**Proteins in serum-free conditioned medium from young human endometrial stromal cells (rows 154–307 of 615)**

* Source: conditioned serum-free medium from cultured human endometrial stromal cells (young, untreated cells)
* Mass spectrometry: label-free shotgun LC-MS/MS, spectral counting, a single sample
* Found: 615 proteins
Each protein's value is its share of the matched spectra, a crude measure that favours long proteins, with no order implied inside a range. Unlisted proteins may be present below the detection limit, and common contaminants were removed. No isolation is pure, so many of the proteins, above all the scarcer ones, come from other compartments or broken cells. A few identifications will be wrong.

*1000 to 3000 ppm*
* ACTR2, Actin-related protein 2 [P61160]
* AGA, N(4)-(beta-N-acetylglucosaminyl)-L-asparaginase [P20933]
* AGRN, Agrin [O00468]
* AKR1A1, Aldo-keto reductase family 1 member A1 [P14550]
* ANXA1, Annexin A1 [P04083]
* B2M, Beta-2-microglobulin [P61769]
* BMP1, Bone morphogenetic protein 1 [P13497]
* CANT1, Soluble calcium-activated nucleotidase 1 [Q8WVQ1]
* CAPZB, F-actin-capping protein subunit beta [P47756]
* CD109, CD109 antigen [Q6YHK3]
* CHID1, Chitinase domain-containing protein 1 [Q9BWS9]
* CLIC1, Chloride intracellular channel protein 1 [O00299]
* COL18A1, Collagen alpha-1(XVIII) chain [P39060]
* CPPED1, Serine/threonine-protein phosphatase CPPED1 [Q9BRF8]
* CSRP1, Cysteine and glycine-rich protein 1 [P21291]
* CTSL, Procathepsin L [P07711]
* CTSZ, Cathepsin Z [Q9UBR2]
* CYCS, Cytochrome c [P99999]
* FH, Fumarate hydratase, mitochondrial [P07954]
* GLOD4, Glyoxalase domain-containing protein 4 [Q9HC38]
* GNPDA1, Glucosamine-6-phosphate deaminase 1 [P46926]
* GNS, N-acetylglucosamine-6-sulfatase [P15586]
* GSR, Glutathione reductase, mitochondrial [P00390]
* GSTM3, Glutathione S-transferase Mu 3 [P21266]
* GSTO1, Glutathione S-transferase omega-1 [P78417]
* GSTP1, Glutathione S-transferase P [P09211]
* HPRT1, Hypoxanthine-guanine phosphoribosyltransferase [P00492]
* HSPA1A, Heat shock 70 kDa protein 1A [P0DMV8]
* IGF2R, Cation-independent mannose-6-phosphate receptor [P11717]
* IGFBP4, Insulin-like growth factor-binding protein 4 [P22692]
* LAP3, Cytosol aminopeptidase [P28838]
* LDLR, Low-density lipoprotein receptor [P01130]
* LGALS1, Galectin-1 [P09382]
* LOX, Protein-lysine 6-oxidase [P28300]
* MAN1B1, Endoplasmic reticulum mannosyl-oligosaccharide 1,2-alpha-mannosidase [Q9UKM7]
* MASP1, Mannan-binding lectin serine protease 1 [P48740]
* MCAM, Cell surface glycoprotein MUC18 [P43121]
* NUCB1, Nucleobindin-1 [Q02818]
* PFN1, Profilin-1 [P07737]
* PLOD3, Multifunctional procollagen lysine hydroxylase and glycosyltransferase LH3 [O60568]
* POSTN, Periostin [Q15063]
* PSAT1, Phosphoserine aminotransferase [Q9Y617]
* PSG4, Pregnancy-specific beta-1-glycoprotein 4 [Q00888]
* PTPRK, Receptor-type tyrosine-protein phosphatase kappa [Q15262]
* RACK1, Small ribosomal subunit protein RACK1 [P63244]
* RPL10A, Large ribosomal subunit protein uL1 [P62906]
* SERPINB1, Leukocyte elastase inhibitor [P30740]
* SERPINE2, Glia-derived nexin [P07093]
* SERPINH1, Serpin H1 [P50454]
* SH3BGRL, Adapter SH3BGRL [O75368]
* SLC3A2, Amino acid transporter heavy chain SLC3A2 [P08195]
* THOP1, Thimet oligopeptidase [P52888]
* VPS26A, Vacuolar protein sorting-associated protein 26A [O75436]
* YWHAE, 14-3-3 protein epsilon [P62258]

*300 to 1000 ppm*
* ACTA1, Actin, alpha skeletal muscle [P68133]
* ADAM10, Disintegrin and metalloproteinase domain-containing protein 10 [O14672]
* ADH5, Alcohol dehydrogenase class-3 [P11766]
* ADK, Adenosine kinase [P55263]
* AKR1B1, Aldo-keto reductase family 1 member B1 [P15121]
* ANG, Angiogenin [P03950]
* ANPEP, Aminopeptidase N [P15144]
* APEH, Acylamino-acid-releasing enzyme [P13798]
* ARPC1B, Actin-related protein 2/3 complex subunit 1B [O15143]
* ARPC4, Actin-related protein 2/3 complex subunit 4 [P59998]
* ATIC, Bifunctional purine biosynthesis protein ATIC [P31939]
* BST1, ADP-ribosyl cyclase/cyclic ADP-ribose hydrolase 2 [Q10588]
* CALD1, Caldesmon [Q05682]
* CAP1, Adenylyl cyclase-associated protein 1 [Q01518]
* CBR1, Carbonyl reductase [NADPH] 1 [P16152]
* CCN1, CCN family member 1 [O00622]
* CD248, Endosialin [Q9HCU0]
* CD44, CD44 antigen [P16070]
* CORO1C, Coronin-1C [Q9ULV4]
* CSTB, Cystatin-B [P04080]
* CTBS, Di-N-acetylchitobiase [Q01459]
* CTSD, Cathepsin D [P07339]
* CUTA, Protein CutA [O60888]
* DAG1, Dystroglycan 1 [Q14118]
* DCBLD2, Discoidin, CUB and LCCL domain-containing protein 2 [Q96PD2]
* DNPEP, Aspartyl aminopeptidase [Q9ULA0]
* DPYSL2, Dihydropyrimidinase-related protein 2 [Q16555]
* DUT, Deoxyuridine 5'-triphosphate nucleotidohydrolase, mitochondrial [P33316]
* EEF1G, Elongation factor 1-gamma [P26641]
* EFEMP2, EGF-containing fibulin-like extracellular matrix protein 2 [O95967]
* EIF5A, Eukaryotic translation initiation factor 5A-1 [P63241]
* EMILIN1, EMILIN-1 [Q9Y6C2]
* ERAP1, Endoplasmic reticulum aminopeptidase 1 [Q9NZ08]
* EXT2, Exostosin-2 [Q93063]
* EZR, Ezrin [P15311]
* FAH, Fumarylacetoacetase [P16930]
* FAHD1, Oxaloacetate tautomerase FAHD1, mitochondrial [Q6P587]
* FAM3C, Protein FAM3C [Q92520]
* FAP, Prolyl endopeptidase FAP [Q12884]
* FDPS, Farnesyl pyrophosphate synthase [P14324]
* FTH1, Ferritin heavy chain [P02794]
* FTL, Ferritin light chain [P02792]
* GAS6, Growth arrest-specific protein 6 [Q14393]
* GFUS, GDP-L-fucose synthase [Q13630]
* GLUD1, Glutamate dehydrogenase 1, mitochondrial [P00367]
* HLA-A, HLA class I histocompatibility antigen, A alpha chain [P04439]
* HNRNPA1, Heterogeneous nuclear ribonucleoprotein A1 [P09651]
* HSPD1, 60 kDa heat shock protein, mitochondrial [P10809]
* IGFBP6, Insulin-like growth factor-binding protein 6 [P24592]
* IMPA1, Inositol monophosphatase 1 [P29218]
* INHBA, Inhibin beta A chain [P08476]
* ITGB1, Integrin beta-1 [P05556]
* LAMA5, Laminin subunit alpha-5 [O15230]
* LMNA, Prelamin-A/C [P02545]
* LYZ, Lysozyme C [P61626]
* MANBA, Beta-mannosidase [O00462]
* MAT2A, S-adenosylmethionine synthase isoform type-2 [P31153]
* MBTPS1, Membrane-bound transcription factor site-1 protease [Q14703]
* ME1, NADP-dependent malic enzyme [P48163]
* MMP14, Matrix metalloproteinase-14 [P50281]
* MXRA5, Matrix-remodeling-associated protein 5 [Q9NR99]
* MYDGF, Myeloid-derived growth factor [Q969H8]
* NAGK, N-acetyl-D-glucosamine kinase [Q9UJ70]
* NAGLU, Alpha-N-acetylglucosaminidase [P54802]
* NAXE, NAD(P)H-hydrate epimerase [Q8NCW5]
* NME2, Nucleoside diphosphate kinase B [P22392]
* NPC2, NPC intracellular cholesterol transporter 2 [P61916]
* OSMR, Oncostatin-M-specific receptor subunit beta [Q99650]
* OXCT1, Succinyl-CoA:3-ketoacid coenzyme A transferase 1, mitochondrial [P55809]
* PCDH10, Protocadherin-10 [Q9P2E7]
* PDGFRB, Platelet-derived growth factor receptor beta [P09619]
* PDLIM5, PDZ and LIM domain protein 5 [Q96HC4]
* PGLS, 6-phosphogluconolactonase [O95336]
* PGM2, Phosphopentomutase [Q96G03]
* PLBD1, Phospholipase B-like 1 [Q6P4A8]
* PLBD2, Putative phospholipase B-like 2 [Q8NHP8]
* PLOD2, Procollagen-lysine,2-oxoglutarate 5-dioxygenase 2 [O00469]
* PRCP, Lysosomal Pro-X carboxypeptidase [P42785]
* PSMB1, Proteasome subunit beta type-1 [P20618]
* PTGDS, Prostaglandin-H2 D-isomerase [P41222]
* PVR, Poliovirus receptor [P15151]
* PYGL, Glycogen phosphorylase, liver form [P06737]
* QDPR, Dihydropteridine reductase [P09417]
* QPRT, Nicotinate-nucleotide pyrophosphorylase [carboxylating] [Q15274]
* RCN1, Reticulocalbin-1 [Q15293]
* RNASET2, Ribonuclease T2 [O00584]
* RNH1, Ribonuclease inhibitor [P13489]
* RSU1, Ras suppressor protein 1 [Q15404]
* SCRN1, Secernin-1 [Q12765]
* SERPINB8, Serpin B8 [P50452]
* SOD1, Superoxide dismutase [Cu-Zn] [P00441]
* SOD2, Superoxide dismutase [Mn], mitochondrial [P04179]
* SOD3, Extracellular superoxide dismutase [Cu-Zn] [P08294]
* STC2, Stanniocalcin-2 [O76061]
* TCN2, Transcobalamin-2 [P20062]
* TFRC, Transferrin receptor protein 1 [P02786]
* TPM4, Tropomyosin alpha-4 chain [P67936]
* TPT1, Translationally-controlled tumor protein [P13693]
* VCP, Transitional endoplasmic reticulum ATPase [P55072]
* YWHAZ, 14-3-3 protein zeta/delta [P63104]